== Vitis vinifera VIT_17s0000g02860, Tr-type G domain-containing protein [F6GTT4] ==

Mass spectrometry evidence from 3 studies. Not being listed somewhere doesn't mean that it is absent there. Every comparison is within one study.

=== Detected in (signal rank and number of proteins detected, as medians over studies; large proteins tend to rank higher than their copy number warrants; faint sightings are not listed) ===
berry skin (Vitis vinifera with Vitis berlandieri with Vitis riparia): rank 360 of 1000 (1 study)
leaf petiole (Vitis vinifera with Grapevine red blotch virus): rank 830 of 4000 (1 study)
berry skin: rank 430 of 1000 (1 study)
berry skin (Vitis vinifera with Vitis labrusca): rank 400 of 820 (1 study)
berry mesocarp: rank 560 of 1400 (1 study)
leaf petiole: rank 960 of 3900 (1 study)
young leaf (Vitis vinifera with Grapevine red blotch virus): rank 950 of 2400 (1 study)
young leaf: rank 970 of 2400 (1 study)
leaf (Vitis vinifera with Grapevine red blotch virus): rank 1200 of 3000 (1 study)
leaf: rank 1100 of 2900 (1 study)

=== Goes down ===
post-veraison vs pre-veraison [berry mesocarp of Niagara Rosada grapevine]: 3.5-fold (n=3)
post-veraison vs veraison [berry mesocarp of Niagara Rosada grapevine]: 2.4-fold (n=3)